## Whole-cell proteome of wild-type Chlamydomonas reinhardtii after 30 minutes of anoxia (State 2) [1-201 of 3623]

Wild-type Chlamydomonas reinhardtii cells (strain CC-125) were grown in acetate-containing TAP medium and shifted to anoxic State 2 conditions for 30 minutes before harvest. In State 2, a reduced plastoquinone pool activates the thylakoid kinase STT7 through the cytochrome b6f complex. STT7 then phosphorylates LHCII so that part of the antenna moves to photosystem I. This strain is the parent of a CRISPR-generated stt7 knockout.

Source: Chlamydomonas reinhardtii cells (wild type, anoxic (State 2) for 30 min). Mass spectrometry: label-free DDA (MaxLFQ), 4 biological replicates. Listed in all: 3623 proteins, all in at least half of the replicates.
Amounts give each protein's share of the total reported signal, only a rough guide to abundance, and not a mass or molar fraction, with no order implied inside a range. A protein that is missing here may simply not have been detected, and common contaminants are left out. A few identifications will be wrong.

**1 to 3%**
  CHLRE_06g263450v5 (Elongation factor Tu, chloroplastic)
  CHLRE_06g283950v5 (LHCBM4 Light-harvesting Chlorophyll a/b binding protein of LHCII aka Cre06.g283950_4532.1)
  Cre05.g248400.t1.2 (CAH4 Mitochondrial carbonic anhydrase, beta type aka Cre05.g248400_4532.1)

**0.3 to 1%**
  ABT (ADP,ATP carrier protein)
  ALDCHL (Fructose-bisphosphate aldolase 1, chloroplastic)
  CHLRE_01g062172v5 (HBV1 Histone H2B variant aka Cre01.g062172_4532.1)
  CHLRE_02g081050v5 (FAP24 Flagellar Associated Protein 24 aka Cre02.g081050_4532.1)
  CHLRE_02g143050v5 (RPP2 Acidic ribosomal protein P2 aka RPLP2 aka Cre02.g143050_4532.1)
  CHLRE_03g180750v5 (METE Cobalamin-dependent methionine synthase)
  CHLRE_03g204250v5 (SAH1 S-Adenosyl homocysteine hydrolase aka Cre03.g204250_4532.2)
  CHLRE_06g263250v5 (__unknown protein__)
  CHLRE_06g265000v5 (HTR13 Histone H3)
  CHLRE_06g282800v5 (ICL1 Isocitrate lyase aka Cre06.g282800_4532.1 aka Cre06.g282800_4532.2 aka Cre06.g282800_4532.3)
  CHLRE_07g357850v5 (RPL22 Cytosolic 80S ribosomal protein L22 aka Cre07.g357850_4532.1)
  CHLRE_09g396213v5 (PSBO Photosystem II Oxygen Evolution Enhancer protein 1 aka PSBO1 aka Cre09.g396213_4532.1 aka Cre09.g396213_4532.2 aka Cre09.g396213_4532.3)
  CHLRE_09g400650v5 (RPS6 Cytosolic 80S ribosomal protein S6 aka Cre09.g400650_4532.1 aka Cre09.g400650_4532.2)
  CHLRE_11g467770v5 (PGK1 Phosphoglycerate kinase, chloroplast precursor aka Cre11.g467770_4532.1)
  CHLRE_12g486300v5 (PSAL Photosystem I reaction center subunit L aka PSAL1 aka Cre12.g486300_4532.1)
  CHLRE_12g516200v5 (Elongation factor Tu, chloroplastic)
  CHLRE_12g520500v5 (RPP0 Acidic ribosomal protein P0, Ribosomal protein L10 aka RPLP0 aka Cre12.g520500_4532.1)
  CHLRE_13g567700v5 (HAV2 Histone H2A variant aka Cre13.g567700_4532.1)
  CHLRE_13g577100v5 (ACP2 Acyl-carrier protein 2 aka Cre13.g577100_4532.1 aka Cre13.g577100_4532.2)
  CHLRE_13g581650v5 (PRPL7 Chloroplast ribosomal protein L7/L12 aka Cre13.g581650_4532.1 aka Cre13.g581650_4532.2)
  Cre01.g066917.t1.1 (LHCBM1 Light-harvesting Chlorophyll a/b binding protein of LHCII aka Cre01.g066917_4532.1)
  Cre02.g082500.t1.1 (PSAN Photosystem I reaction center subunit N aka PSAN1 aka Cre02.g082500_4532.1 aka Cre02.g082500_4532.2 aka Cre02.g082500_4532.3)
  Cre04.g232104.t1.1 (LHCBM3 Light-harvesting complex II chlorophyll a/b binding protein M3 aka Cre04.g232104_4532.1)
  Cre06.g278213.t1.1 (LHCA6 Light-harvesting protein of photosystem I)
  Cre10.g425900.t1.2 (LHCA5 Light-harvesting protein 5 of photosystem I aka Cre10.g425900_4532.1 aka Cre10.g425900_4532.4 aka Cre10.g425900_4532.2 aka Cre10.g425900_4532.3)
  Cre16.g673650.t1.1 (LHCB5 Light-harvesting minor chlorophyll a/b binding protein of photosystem II aka Cre16.g673650_4532.1)
  Cre16.g687900.t1.2 (LHCA7 Light-harvesting protein of photosystem I aka Cre16.g687900_4532.1 aka Cre16.g687900_4532.2 aka Cre16.g687900_4532.3)
  CreCp.g802263_4532.1 (petA apocytochrome f precursor)
  CreCp.g802282_4532.1 (psaA_exon3 photosystem I P700 apoprotein A1 transpliced exon 3 of 3)
  CreCp.g802297_4532.1 (psbB photosystem II P680 chlorophyll A apoprotein)
  CreCp.g802304_4532.1 (psbE cytochrome b559 alpha subunit)
  CreCp.g802312_4532.1 (psaB photosystem I P700 apoprotein A2)
  CreCp.g802313_4532.1 (rbcL RuBisCO large subunit)
  CreCp.g802314_4532.1 (atpA ATP synthase CF1 alpha chain)
  CreCp.g802321_4532.1 (psbA photosystem II protein D1 aka CreCp.g802285_4532.1)
  CreCp.g802323_4532.1 (atpB ATPase beta chain)
  CreCp.g802329_4532.1 (psbD photosystem II protein D2)
  CreCp.g802331_4532.1 (psbC photosystem II 43 kDa protein)
  CreCp.g802332_4532.1 (psaC photosystem I iron-sulfur center)
  GAPA (Glyceraldehyde-3-phosphate dehydrogenase A, chloroplastic)
  H4-I (Histone H4)
  Lhcb4 (Chlorophyll a-b binding protein CP29)
  METM (S-adenosylmethionine synthase)
  psaD (Photosystem I reaction center subunit II, chloroplastic)
  PSAF (Photosystem I reaction center subunit III, chloroplastic)
  PSAG (Photosystem I reaction center subunit V, chloroplastic)
  PSAH (Photosystem I reaction center subunit VI, chloroplastic)
  PSAK (Photosystem I reaction center subunit psaK, chloroplastic)
  PSBP (Oxygen-evolving enhancer protein 2, chloroplastic)
  PSBQ (Oxygen-evolving enhancer protein 3, chloroplastic)
  RBCS1 (Ribulose bisphosphate carboxylase small subunit, chloroplastic 1)
  TUBA1 (Tubulin alpha-1 chain)
  TUBB1 (Tubulin beta-1/beta-2 chain)

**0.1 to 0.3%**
  ATP2 (ATP synthase subunit beta, mitochondrial)
  ATPC (ATP synthase gamma chain, chloroplastic)
  ATPD (ATP synthase delta chain, chloroplastic)
  ATPF2 (ATP synthase subunit b', chloroplastic)
  CHLREDRAFT_168484 (Small ribosomal subunit protein eS1)
  CHLRE_01g002300v5 (CYN19-2 Cyclophilin aka CYN19B aka Cre01.g002300_4532.1 aka Cre01.g002300_4532.3)
  CHLRE_01g002500v5 (COP1 Chlamyopsin 1 aka COP21 aka Cre01.g002500_4532.1)
  CHLRE_01g011000v5 (RPL6 Cytosolic 80S ribosomal protein L6 aka Cre01.g011000_4532.1)
  CHLRE_01g013700v5 (VDAC1 Voltage-dependent anion-selective channel protein aka Cre01.g013700_4532.1 aka Cre01.g013700.t1.2)
  CHLRE_01g039250v5 (RPS2 Cytosolic 80S ribosomal protein S2 aka Cre01.g039250.t2.1)
  CHLRE_01g042750v5 (ACH1 Aconitate hydratase aka Cre01.g042750_4532.1 aka Cre01.g042750_4532.2)
  CHLRE_01g047750v5 (RPL18A Cytosolic 80S ribosomal protein L18a aka Cre01.g047750_4532.1)
  CHLRE_02g075700v5 (RPL19 Cytosolic 80S ribosomal protein L19 aka Cre02.g075700_4532.1 aka Cre02.g075700_4532.2)
  CHLRE_02g077800v5 (FAP310 Flagellar Associated Protein 310 aka Cre02.g077800_4532.1)
  CHLRE_02g080200v5 (TRK1 Transketolase aka Cre02.g080200_4532.1)
  CHLRE_02g088900v5 (PRPL1 Chloroplast ribosomal protein L1)
  CHLRE_02g091100v5 (RPL15 Cytosolic 80S ribosomal protein L15)
  CHLRE_02g093650v5 (__unknown protein__ aka Cre02.g093650_4532.2)
  CHLRE_02g097400v5 (EIF5A Eukaryotic initiation factor, eIF-5A aka Cre02.g097400_4532.1)
  CHLRE_02g101350v5 (RPL10A Cytosolic 80S ribosomal protein L10a aka Cre02.g101350_4532.1)
  CHLRE_02g102250v5 (RPS3 Cytosolic 80S ribosomal protein S3)
  CHLRE_02g106600v5 (RPS19 Cytosolic 80S ribosomal protein S19 aka Cre02.g106600_4532.1 aka Cre02.g106600_4532.3 aka Cre02.g106600_4532.2 aka Cre02.g106600_4532.4)
  CHLRE_02g114600v5 (PRX2 2-cys Peroxiredoxin aka Cre02.g114600_4532.1)
  CHLRE_02g115200v5 (RPL27A Cytosolic 80S ribosomal protein L27a aka Cre02.g115200_4532.1)
  CHLRE_03g172300v5 (MPC5 Mitochondrial phosphate carrier protein aka PHT3A aka Cre03.g172300_4532.1)
  CHLRE_03g182150v5 (TPM domain-containing protein)
  CHLRE_03g185550v5 (SEBP1 Sedoheptulose-1,7-bisphosphatase)
  CHLRE_04g211800v5 (RPL23 Cytosolic 80S ribosomal protein L23 aka Cre04.g211800_4532.1)
  CHLRE_05g233050v5 (FAP162 Flagellar Associated Protein 162 aka Cre05.g233050_4532.1)
  CHLRE_05g234637v5 (__unknown protein__ aka Cre05.g234637_4532.1)
  CHLRE_05g241950v5 (VDAC2 Voltage-dependent anion-selective channel protein aka Cre05.g241950_4532.1)
  CHLRE_05g242300v5 (EIF3D Eukaryotic translation initiation factor 3, subunit D aka Cre05.g242300_4532.1 aka Cre05.g242300_4532.2)
  CHLRE_06g250100v5 (HSP70B Heat shock protein 70B)
  CHLRE_06g258800v5 (GP2 Hydroxyproline-rich glycoprotein component of the outer cell wall)
  CHLRE_06g264800v5 (HTB14 Histone H2B aka Cre06.g264800_4532.1)
  CHLRE_06g272800v5 (RPS8 Cytosolic 80S ribosomal protein S8 aka Cre06.g272800_4532.2)
  CHLRE_06g272950v5 (RPS18 Cytosolic 80S ribosomal protein S18 aka Cre06.g272950_4532.1)
  CHLRE_06g273600v5 (RPS27A Cytosolic 80S ribosomal protein S27a aka Cre06.g273600_4532.1)
  CHLRE_06g278135v5 (RPL21 Cytosolic 80S ribosomal protein L21 aka Cre06.g278135_4532.12 aka Cre06.g278135_4532.5)
  CHLRE_06g282500v5 (RPL23A Cytosolic 80S ribosomal protein L23a aka Cre06.g282500_4532.1)
  CHLRE_06g289550v5 (RPL32 Cytosolic 80S ribosomal protein L32 aka Cre06.g289550_4532.1 aka Cre06.g289550_4532.2)
  CHLRE_06g290950v5 (RPS5 Cytosolic 80S ribosomal protein S5 aka Cre06.g290950_4532.1)
  CHLRE_06g293950v5 (SHMT2 Serine hydroxymethyltransferase aka Cre06.g293950_4532.1)
  CHLRE_06g294950v5 (ENR1 Enoyl-[acyl-carrier-protein] reductase aka Cre06.g294950_4532.1)
  CHLRE_06g298650v5 (EIF4A Eukaryotic initiation factor 4A aka Cre06.g298650_4532.2 aka Cre06.g298650_4532.3)
  CHLRE_06g308250v5 (RPS4 Cytosolic 80S ribosomal protein S4 aka Cre06.g308250_4532.1 aka Cre06.g308250_4532.2 aka Cre06.g308250_4532.3 aka Cre06.g308250_4532.4)
  CHLRE_07g325734v5 (FAP340 Flagellar Associated Protein 340)
  CHLRE_07g331900v5 (RPS13 Cytosolic 80S ribosomal protein S13 aka Cre07.g331900_4532.1)
  CHLRE_07g344400v5 (__unknown protein__ aka Cre07.g344400_4532.1)
  CHLRE_07g344950v5 (LHCA9 Light-harvesting protein of photosystem I aka Cre07.g344950_4532.1 aka Cre07.g344950_4532.2)
  CHLRE_07g353450v5 (ACS3 Acetyl-CoA synthetase/ligase aka Cre07.g353450_4532.5 aka Cre07.g353450_4532.4 aka Cre07.g353450_4532.2 aka Cre07.g353450_4532.3)
  CHLRE_08g358556v5 (RPS29 Cytosolic 80S ribosomal protein S29 aka Cre08.g358556_4532.1 aka Cre08.g358556.t2.1)
  CHLRE_08g359750v5 (RPS9 Cytosolic 80S ribosomal protein S9 aka Cre08.g359750_4532.1 aka Cre08.g359750.t2.1)
  CHLRE_08g360900v5 (RPS15 Cytosolic 80S ribosomal protein S15 aka Cre08.g360900_4532.1)
  CHLRE_08g372100v5 (HSP70A Heat shock protein 70A aka Cre08.g372100_4532.1 aka Cre08.g372100_4532.2)
  CHLRE_08g382500v5 (RPS25 Cytosolic 80S ribosomal protein S25 aka Cre08.g382500_4532.1)
  CHLRE_09g386750v5 (HSP90A Heat shock protein 90A aka Cre09.g386750_4532.1 aka Cre09.g386750_4532.2)
  CHLRE_09g388200v5 (RPL10 Cytosolic 80S ribosomal protein L10 aka Cre09.g388200_4532.1 aka Cre09.g388200_4532.2 aka Cre09.g388200_4532.3 aka Cre09.g388200_4532.4)
  CHLRE_09g391097v5 (RPL24 Cytosolic 80S ribosomal protein L4)
  CHLRE_09g392350v5 (CGLD37 glycine-rich RNA-binding protein aka Cre09.g392350_4532.1)
  CHLRE_09g393358v5 (__unknown protein__ aka VIG1 aka Cre09.g393358_4532.1)
  CHLRE_09g394200v5 (FAP102 Flagellar Associated Protein 102 aka Cre09.g394200_4532.1)
  CHLRE_09g394436v5 (H(+)-exporting diphosphatase)
  CHLRE_09g396100v5 (PHC15 Pherophorin-chlamydomonas homolog 15)
  CHLRE_09g396400v5 (UBQ2 Bi-ubiquitin aka Cre09.g396400_4532.1)
  CHLRE_09g397697v5 (RPL4 Ribosomal protein L4)
  CHLRE_09g401900v5 (__unknown protein__ aka Cre09.g401900_4532.1)
  CHLRE_09g411100v5 (Plectin/eS10 N-terminal domain-containing protein)
  CHLRE_09g412150v5 (PPR11 PentratricoPeptide Repeat protein aka Cre09.g412150_4532.1)
  CHLRE_10g417700v5 (RPL3 Cytosolic 80S ribosomal protein L3)
  CHLRE_10g420750v5 (RPL30 Cytosolic 80S ribosomal protein L30 aka Cre10.g420750_4532.2 aka Cre10.g420750_4532.3)
  CHLRE_10g433950v5 (__unknown protein__ aka Cre10.g433950_4532.1)
  CHLRE_10g434750v5 (AAI1 Acetohydroxy acid isomeroreductase aka Cre10.g434750_4532.1)
  CHLRE_10g436550v5 (LCI5 Low-CO2-inducible protein 5 aka EPYC1 aka Cre10.g436550_4532.1)
  CHLRE_10g459250v5 (RPL35A Cytosolic 80S ribosomal protein L35a aka Cre10.g459250_4532.1)
  CHLRE_10g462300v5 (__unknown protein__)
  CHLRE_11g467578v5 (__unknown protein__ aka Cre11.g467578_4532.1)
  CHLRE_11g467723v5 (KAS1 3-ketoacyl-CoA-synthase component of plastidic multimeric fatty acid synthase aka Cre11.g467723_4532.1 aka Cre11.g467723.t2.1)
  CHLRE_11g476750v5 (FNR1 Ferredoxin-NADP reductase, chloroplast aka Cre11.g476750_4532.1)
  CHLRE_12g483950v5 (MDY4 Malate dehydrogenase 4)
  CHLRE_12g484050v5 (RPL36 Cytosolic 80S ribosomal protein L36 aka Cre12.g484050_4532.1)
  CHLRE_12g494050v5 (RPL9 Cytosolic 80S ribosomal protein L9)
  CHLRE_12g498250v5 (RPS17 Cytosolic 80S ribosomal protein S17 aka Cre12.g498250_4532.1)
  CHLRE_12g498900v5 (RPS7 Cytosolic 80S ribosomal protein S7 aka Cre12.g498900_4532.1 aka Cre12.g498900_4532.2)
  CHLRE_12g504550v5 (HTB15 Histone H2B aka Cre12.g504550_4532.1)
  CHLRE_12g508750v5 (LHCA2 Light-harvesting protein of photosystem I aka Cre12.g508750_4532.1)
  CHLRE_12g510400v5 (CPLD30 Conserved in the Plant Lineage and Diatoms aka Cre12.g510400_4532.1)
  CHLRE_12g510450v5 (RPS28 Cytosolic 80S ribosomal protein S28)
  CHLRE_12g512600v5 (RPL18 Cytosolic 80S ribosomal protein L18 aka Cre12.g512600_4532.1)
  CHLRE_12g513200v5 (PGH1 Enolase aka ENO1 aka Cre12.g513200_4532.1)
  CHLRE_12g514500v5 (RPS11 Cytosolic 80S ribosomal protein S11 aka Cre12.g514500_4532.1)
  CHLRE_12g528000v5 (FAP303 Flagellar Associated Protein 303 aka Cre12.g528000_4532.1)
  CHLRE_12g528750v5 (RPL12 Cytosolic 80S ribosomal protein L12 aka Cre12.g528750_4532.1)
  CHLRE_12g529651v5 (RPL7A Cytosolic 80S ribosomal protein L7a)
  CHLRE_12g530650v5 (GLN2 Glutamine synthetase aka Cre12.g530650_4532.1 aka Cre12.g530650.t2.1)
  CHLRE_12g532550v5 (RPL13A Cytosolic 80S ribosomal protein L13a)
  CHLRE_12g535851v5 (RPL8 Cytosolic 80S ribosomal protein L8)
  CHLRE_12g537800v5 (RPL7 Cytosolic 80S ribosomal protein L7 aka Cre12.g537800_4532.2)
  CHLRE_13g568900v5 (RPL17 Cytosolic 80S ribosomal protein L17 aka Cre13.g568900_4532.1)
  CHLRE_13g573351v5 (__unknown protein__ aka Cre13.g573351_4532.1)
  CHLRE_14g617900v5 (RPL35 Cytosolic 80S ribosomal protein L35)
  CHLRE_14g630100v5 (RPL13 Cytosolic 80S ribosomal protein L12 aka Cre14.g630100_4532.1 aka Cre14.g630100_4532.3 aka Cre14.g630100_4532.2)
  CHLRE_15g635600v5 (FAP357 Flagellar Asociated Protein 357 aka EGD2 aka Cre15.g635600_4532.1 aka Cre15.g635600_4532.3)
  CHLRE_16g672650v5 (Mitochondrial substrate carrier protein)
  CHLRE_16g680700v5 (__unknown protein__ aka Cre16.g680700_4532.1)
  CHLRE_16g682300v5 (RPS26 Cytosolic 80S ribosomal protein S26 aka Cre16.g682300_4532.1)
  CHLRE_17g701200v5 (RPL14 Cytosolic 80S ribosomal protein L14 aka Cre17.g701200_4532.1 aka Cre17.g701200.t1.2)
  CHLRE_17g701650v5 (RPL27 Cytosolic 80S ribosomal protein L27 aka Cre17.g701650_4532.1)
  Cre01.g032300.t1.2
  Cre01.g049500.t1.2 (COX2B Mitochondrial cytochrome c oxidase subunit II, protein IIb of split subunit aka Cre01.g049500_4532.1)
  Cre02.g088200.t1.2 (RB60 Protein disulfide isomerase 1 aka Cre02.g088200_4532.2)
  Cre02.g116750.t1.1
  Cre03.g144807_4532.2 (MAS1 Malate synthase)
  Cre03.g156900.t1.2 (LHCBM5 Light-harvesting Chlorophyll a/b binding protein of LHCII aka Cre03.g156900_4532.1)
  Cre03.g194850.t1.2
  Cre04.g229300.t1.1 (RCA1 rubisco activase aka Cre04.g229300_4532.1 aka Cre04.g229300_4532.2)
  Cre06.g257500.t1.2 (FTT2 14-3-3 protein aka POC8 aka Cre06.g257500_4532.1 aka Cre06.g257500_4532.2 aka Cre06.g257500_4532.3)
  Cre06.g257601.t1.2 (PRX1 2-cys Peroxiredoxin aka Cre06.g257601_4532.1 aka Cre06.g257601_4532.2)
  Cre06.g272650.t1.2 (LHCA8 Light-harvesting protein of photosystem I aka Cre06.g272650_4532.1)
  Cre06.g283050.t1.2 (LHCA1 light-harvesting protein of photosystem I aka Cre06.g283050_4532.1 aka Cre06.g283050_4532.2)
  Cre09.g394750.t1.2 (PRPS1 Chloroplast Ribosomal Protein S1 aka Cre09.g394750_4532.1 aka Cre09.g394750_4532.2)
  Cre10.g436050.t1.2 (FSD1 Fe superoxide dismutase aka Cre10.g436050_4532.1)
  Cre10.g452050.t1.2 (LHCA4 light-harvesting protein of photosystem I)
  Cre10.g452800.t1.2 (LCIB Low-CO2-inducible protein B aka LCIB1 aka Cre10.g452800_4532.1)
  Cre12.g548400.t1.2 (LHCBM2 Light-harvesting protein of photosystem II aka Cre12.g548400_4532.1)
  Cre14.g801627_4532.3 (__unknown protein__)
  CreCp.g802267_4532.1 (tufA elongation factor 1-alpha)
  CreCp.g802270_4532.1 (petB cytochrome b6)
  CreCp.g802277_4532.1 (rpl14 50S ribosomal protein L14)
  CreCp.g802280_4532.1 (psaA_exon1 photosystem I P700 apoprotein A1 transpliced exon 1 of 3)
  CreCp.g802283_4532.1 (rps4 30S ribosomal protein S4)
  CreCp.g802288_4532.1 (rps7 30S ribosomal protein S7)
  CreCp.g802294_4532.1 (psbH photosystem II reaction center protein H)
  CreCp.g802303_4532.1 (rps9 30S ribosomal protein S9)
  CreCp.g802310_4532.1 (rps3 30S ribosomal protein S3)
  CreCp.g802325_4532.1 (rps12 30S ribosomal protein S12)
  CYC1 (Cytochrome c)
  GBLP (Small ribosomal subunit protein RACK1)
  GP1 (Vegetative cell wall protein gp1)
  P52908 (14-3-3-like protein)
  petC (Cytochrome b6-f complex iron-sulfur subunit, chloroplastic)
  PETO (Cytochrome b6-f complex subunit petO, chloroplastic)
  ppa1 (Soluble inorganic pyrophosphatase 1, chloroplastic)
  PRKA (Phosphoribulokinase, chloroplastic)
  RPS14 (Small ribosomal subunit protein uS11)

Light-harvesting and photosystem II proteins (LHCBM4, LHCBM3, PSBP, psbB, psbC, psbD) rank near the top, alongside RuBisCO subunits and Calvin-cycle enzymes. Mitochondrial carbonic anhydrase CAH4 is unusually prominent. Core histones also rank high.